tssK1 Type VI secretion system baseplate component TssK1 in Pseudomonas aeruginosa

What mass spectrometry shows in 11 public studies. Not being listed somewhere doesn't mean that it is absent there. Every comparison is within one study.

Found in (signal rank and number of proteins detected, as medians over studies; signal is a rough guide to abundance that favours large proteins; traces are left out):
cultured cells (Pseudomonas aeruginosa with Pseudomonas phage phiKZ)	no. 890 of 3000 (2 studies, 570 to 1200)
cultured cells	no. 970 of 2800 (9 studies, middle half 840 to 1200)
cultured cells (Pseudomonas aeruginosa with Pseudomonas phage WCHPA-P1)	no. 1500 of 3400 (1 study)
intracellular in epithelial cells (Pseudomonas aeruginosa with Homo sapiens)	no. 1800 of 4200 (1 study)

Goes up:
Pseudomonas aeruginosa clinical isolate LESB58 grown in cation-adjusted Mueller-Hinton broth | carbenicillin (4 h) vs untreated 4 h control | 3.7× (n=4)
Pseudomonas aeruginosa clinical isolate LESlike1 grown in cation-adjusted Mueller-Hinton broth | carbenicillin (4 h) vs untreated 4 h control | 17× (n=4)

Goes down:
Pseudomonas aeruginosa cultured in LB medium to early stationary phase | oxaborole-resistant mutant 11 vs wild type | 1.9× (n=4)